**PAOX (Peroxisomal N(1)-acetyl-spermine/spermidine oxidase), Macaca mulatta**

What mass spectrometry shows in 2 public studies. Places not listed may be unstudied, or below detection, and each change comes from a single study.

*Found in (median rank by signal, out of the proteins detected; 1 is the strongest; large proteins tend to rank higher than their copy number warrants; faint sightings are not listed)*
- seminal plasma: no. 1100 of 1600 (1 study)
- kidney: no. 2200 of 5900 (1 study)
- liver: no. 2100 of 4900 (1 study)
- thymus: no. 3200 of 6800 (1 study)
- supramarginal gyrus: no. 3300 of 6200 (1 study)
- adrenal gland: no. 3700 of 7100 (1 study)
- spleen: no. 3600 of 6400 (1 study)
- stomach: no. 3700 of 6600 (1 study)
- frontal pole: no. 3600 of 6000 (1 study)
- cecum: no. 4100 of 6500 (1 study)
- duodenum: no. 4100 of 5900 (1 study)